## IQ motif containing GTPase activating protein 1 (IQGAP1) in Sus scrofa

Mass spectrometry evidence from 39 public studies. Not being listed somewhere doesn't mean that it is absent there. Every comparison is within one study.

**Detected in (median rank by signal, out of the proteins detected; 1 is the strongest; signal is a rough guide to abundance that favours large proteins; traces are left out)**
* anterior pituitary cells | no. 21 of 6400 (1 study)
* IPEC-J2 cells (Sus scrofa with Salmonella enterica) | no. 32 of 2100 (1 study)
* pituitary gland | no. 70 of 6400 (1 study)
* IPEC-J2 cells | no. 47 of 2000 (1 study)
* lung lower lobe | no. 77 of 3200 (1 study)
* lung upper lobe | no. 76 of 2900 (1 study)
* peripheral blood mononuclear cells | no. 84 of 2800 (1 study)
* granulosa cells | no. 100 of 3700 (2 studies, 97 to 110)
* airway leukocytes | no. 88 of 2400 (1 study)
* lung | no. 100 of 2800 (2 studies, 50 to 150)
* endometrium | no. 140 of 5100 (1 study)
* bladder urothelium | no. 43 of 490 (1 study)
* lung | no. 150 of 4200 (2 studies, 140 to 150)
* small intestine submucosa | no. 88 of 1300 (1 study)
* breast | no. 120 of 2200 (1 study)
* pancreatic ductal organoids | no. 240 of 8300 (1 study)
* vocal fold | no. 110 of 1600 (1 study)
* distal colon | no. 220 of 3200 (1 study)
* artery | no. 180 of 2100 (1 study)
* stomach fundus | no. 230 of 2400 (1 study)
* stomach pylorus | no. 260 of 3000 (1 study)
* proximal colon | no. 300 of 3500 (1 study)
* kidney | no. 350 of 3300 (1 study)
* jejunum | no. 360 of 3500 (1 study)
* cecum | no. 380 of 3500 (1 study)
* ileum | no. 420 of 3300 (1 study)
* pancreas | no. 670 of 6500 (2 studies, 640 to 700)
* duodenum | no. 660 of 3500 (1 study)
* right atrium | no. 930 of 5200 (1 study)
* left atrium | no. 970 of 5200 (1 study)
* left ventricle | no. 1100 of 5000 (1 study)
* heart | no. 570 of 1400 (1 study)
* articular cartilage | no. 350 of 520 (1 study)
* right ventricle | no. 1100 of 5000 (1 study)
* heart left ventricle | no. 980 of 3500 (1 study)
* longissimus dorsi muscle | no. 1200 of 5100 (1 study)
* caudate nucleus | no. 1200 of 5100 (1 study)
* blood plasma | no. 560 of 1000 (1 study)
* liver | no. 1600 of 5600 (1 study)
* heart | no. 1000 of 2400 (1 study)
* skeletal muscle | no. 1200 of 3000 (1 study)
* oocytes | no. 1100 of 1700 (1 study)
* sperm | no. 1100 of 1800 (1 study)
* fermented sausage (Sus scrofa with Lactococcus lactis) | no. 1200 of 1900 (1 study)
* cerebral cortex | no. 2100 of 4600 (1 study)

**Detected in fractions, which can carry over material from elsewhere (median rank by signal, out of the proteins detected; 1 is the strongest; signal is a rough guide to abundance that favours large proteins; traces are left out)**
* oviductal fluid, extracellular vesicles | no. 26 of 180 (1 study)
* breast, decellularized extracellular matrix | no. 140 of 1300 (1 study)
* artery, decellularized extracellular matrix | no. 200 of 2400 (1 study)
* seminal plasma, extracellular vesicles | no. 240 of 1500 (4 studies, 150 to 320)
* gastric parietal cells, tubulovesicles | no. 360 of 2400 (1 study)
* gastric parietal cells, stimulation-associated vesicles | no. 440 of 2400 (1 study)

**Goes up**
* skeletal muscle (tibialis cranialis) of 3.5-month-old pigs | Duchenne muscular dystrophy model (DMD exon 52 deletion) vs wild type | 2.4× (n=3)

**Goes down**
* longissimus dorsi muscle of large-body Lijiang pigs | 6 months vs 0 months old, large-body Lijiang pigs | 1.6× (n=3)
* longissimus dorsi muscle of small-body Lijiang pigs | 6 months vs 0 months old, small-body Lijiang pigs | 1.8× (n=3)